== Eukaryotic translation initiation factor 3 subunit C (EIF3C), Equus caballus ==

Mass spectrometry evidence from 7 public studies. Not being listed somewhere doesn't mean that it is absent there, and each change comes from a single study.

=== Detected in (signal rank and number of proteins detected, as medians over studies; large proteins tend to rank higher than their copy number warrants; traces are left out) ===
myofibroblasts: #440 of 3200 (1 study)
articular cartilage: #640 of 3000 (1 study)
deep digital flexor tendon: #870 of 3900 (1 study)
superficial digital flexor tendon: #1000 of 4600 (1 study)
common digital extensor tendon: #950 of 3800 (1 study)
right ventricle: #1200 of 4600 (1 study)
right atrium: #1200 of 3900 (2 studies, 1200 to 1300)
left ventricle: #1200 of 3600 (2 studies, 1100 to 1200)
left atrium: #1200 of 3100 (3 studies, 1200 to 1300)
endometrium: #1200 of 2000 (1 study)